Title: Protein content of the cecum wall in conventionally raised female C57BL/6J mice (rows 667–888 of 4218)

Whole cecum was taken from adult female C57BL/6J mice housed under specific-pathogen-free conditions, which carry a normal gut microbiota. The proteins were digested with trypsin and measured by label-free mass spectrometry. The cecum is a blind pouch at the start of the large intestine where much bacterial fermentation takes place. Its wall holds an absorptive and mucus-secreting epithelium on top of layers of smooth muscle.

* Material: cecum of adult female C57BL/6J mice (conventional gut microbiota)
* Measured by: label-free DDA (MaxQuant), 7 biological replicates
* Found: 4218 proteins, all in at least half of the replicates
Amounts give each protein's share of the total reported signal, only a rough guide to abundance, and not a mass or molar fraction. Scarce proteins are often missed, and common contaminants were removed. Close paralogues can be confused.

* Reg4 | 0.022%
* Septin2 | 0.022%
* Gpa33 | 0.022%
* Ppa2 | 0.022%
* Rap1b | 0.022%
* Slmap | 0.022%
* Hsd17b11 | 0.022%
* Casp1 | 0.022%
* Decr1 | 0.022%
* Lad1 | 0.022%
* Guca2a | 0.022%
* Serpinc1 | 0.022%
* Npepps | 0.022%
* Matr3 | 0.022%
* Slc25a20 | 0.022%
* Dpp3 | 0.022%
* Anxa7 | 0.022%
* Cnbp | 0.022%
* Cavin2 | 0.022%
* Tpm4 | 0.022%
* Plcb3 | 0.022%
* Dnm2 | 0.022%
* Got1 | 0.022%
* Syncrip | 0.022%
* Eif3b | 0.022%
* Ppp1r12c | 0.021%
* Actr1a | 0.021%
* Rps15a | 0.021%
* Map2k1 | 0.021%
* Ppp2ca | 0.021%
* Myl12b | 0.021%
* Mapk1 | 0.021%
* Defa21/Defa22 | 0.021%
* Oxct1 | 0.021%
* Dnpep | 0.021%
* Rpl22 | 0.021%
* Twf1 | 0.021%
* Chchd3 | 0.021%
* Pcca | 0.021%
* Capza1 | 0.021%
* Ndufs3 | 0.021%
* Ola1 | 0.021%
* Dars1 | 0.021%
* Serpina1a | 0.021%
* Akr7a2 | 0.021%
* Erp44 | 0.021%
* Pdhb | 0.021%
* Calu | 0.021%
* Pmm2 | 0.021%
* S100a11 | 0.02%
* Cps1 | 0.02%
* Rps27 | 0.02%
* Slc25a10 | 0.02%
* Epb41l2 | 0.02%
* Usp5 | 0.02%
* Parva | 0.02%
* Rbm3 | 0.02%
* Rab11b/Rab11a | 0.02%
* Me1 | 0.02%
* Dpt | 0.02%
* Tmsb10 | 0.02%
* Aldh6a1 | 0.02%
* Rps25 | 0.02%
* Ndufs2 | 0.02%
* Rpl37a | 0.02%
* Atp5mf | 0.02%
* Ranbp1 | 0.02%
* Dsg2 | 0.02%
* Gstt1 | 0.02%
* Lonp1 | 0.02%
* Slc16a1 | 0.02%
* Hmgcl | 0.02%
* Rpl35 | 0.019%
* Psmd1 | 0.019%
* Rps28 | 0.019%
* Ssb | 0.019%
* Nsfl1c | 0.019%
* Psmc4 | 0.019%
* Atp6v1a | 0.019%
* Sars1 | 0.019%
* Lmnb2 | 0.019%
* Zyx | 0.019%
* Lypla1 | 0.019%
* Cox7b | 0.019%
* Vasp | 0.019%
* Mif | 0.019%
* Hsd3b3 | 0.019%
* Ces2a | 0.019%
* Psma6 | 0.019%
* Ddt | 0.019%
* Pccb | 0.019%
* Rbmxl1 | 0.019%
* Gpd1l | 0.019%
* Tuba1a/Tuba3a | 0.019%
* Cope | 0.019%
* Eif4g1 | 0.019%
* Kars1 | 0.019%
* S100g | 0.019%
* Rtcb | 0.018%
* Sec13 | 0.018%
* Psma2 | 0.018%
* Prg2 | 0.018%
* Psma4 | 0.018%
* Pcbp2 | 0.018%
* Marcks | 0.018%
* Glod4 | 0.018%
* Col14a1 | 0.018%
* Lmod1 | 0.018%
* Abat | 0.018%
* Glrx | 0.018%
* Dynll2 | 0.018%
* Ivd | 0.018%
* Itln1 | 0.018%
* Lims2 | 0.018%
* Ndufb10 | 0.018%
* Efhd2 | 0.018%
* Rpl38 | 0.018%
* Ndufb4 | 0.018%
* Cpt1a | 0.018%
* Scp2 | 0.018%
* Gne | 0.018%
* Rbbp4 | 0.018%
* Atp6v1b2 | 0.017%
* Psma3 | 0.017%
* Shmt1 | 0.017%
* Gnai2 | 0.017%
* Aldh3a2 | 0.017%
* Grn | 0.017%
* Ass1 | 0.017%
* Sec23a | 0.017%
* Septin11 | 0.017%
* Camk2d | 0.017%
* Capn2 | 0.017%
* Vapa | 0.017%
* Erlin2 | 0.017%
* Ndufb9 | 0.017%
* Eif2s1 | 0.017%
* Dctn2 | 0.017%
* Elavl1 | 0.017%
* Rab7a | 0.017%
* Hsd17b10 | 0.017%
* Lyz1 | 0.017%
* Mat2a | 0.017%
* Alyref | 0.017%
* Arhgap1 | 0.017%
* Ehd1 | 0.017%
* Vps35 | 0.017%
* Ces1c | 0.016%
* Banf1 | 0.016%
* Pafah1b3 | 0.016%
* Acot7 | 0.016%
* Cisd3 | 0.016%
* Acsl1 | 0.016%
* Pak2 | 0.016%
* Srsf3 | 0.016%
* Psmb6 | 0.016%
* Lgals3bp | 0.016%
* Mapre1 | 0.016%
* Trap1 | 0.016%
* Blvrb | 0.016%
* Cavin3 | 0.016%
* Tinagl1 | 0.016%
* Septin9 | 0.016%
* Defa8/Defa7/Defa3/… | 0.016%
* Epb41l3 | 0.016%
* Gfus | 0.016%
* C1qbp | 0.016%
* Gsta4 | 0.016%
* Sh3bgrl | 0.016%
* Tmed10 | 0.016%
* Srsf1 | 0.016%
* Papss1 | 0.016%
* Kank2 | 0.016%
* Eif4b | 0.016%
* Lama1 | 0.016%, seen in 4 of 7
* Acss1 | 0.016%
* Tuba4a | 0.016%
* Chdh | 0.016%
* Fus | 0.016%
* Iars2 | 0.016%
* Fgb | 0.016%
* Tars1 | 0.015%
* Psmc3 | 0.015%
* Ehhadh | 0.015%
* Samhd1 | 0.015%
* Asah1 | 0.015%
* Akr1c18/Akr1c21/Akr1c6 | 0.015%
* Ndufa4 | 0.015%
* Eif6 | 0.015%
* Psmd11 | 0.015%
* Ndufv2 | 0.015%
* Pdia5 | 0.015%
* Clic4 | 0.015%
* Pls3 | 0.015%
* Hsph1 | 0.015%
* Plin3 | 0.015%
* Ttc38 | 0.015%
* Slc25a12 | 0.015%
* Dnaja2 | 0.015%
* Ndrg1 | 0.015%
* Impa1 | 0.015%
* Cisd1 | 0.015%
* G3bp1 | 0.015%
* Atox1 | 0.015%
* Lin7c | 0.015%
* St13 | 0.015%
* Nt5c | 0.015%
* Ppp1r12b | 0.015%
* Ldhb | 0.014%
* Psmb5 | 0.014%
* Dctn1 | 0.014%
* Ech1 | 0.014%
* Nmes1 | 0.014%
* Pitpna | 0.014%
* Prpf19 | 0.014%
* Xpnpep1 | 0.014%
* Pfkp | 0.014%
* Gpx2 | 0.014%
* Gna11 | 0.014%
* Otub1 | 0.014%
* Cox7a2 | 0.014%
* Pura | 0.014%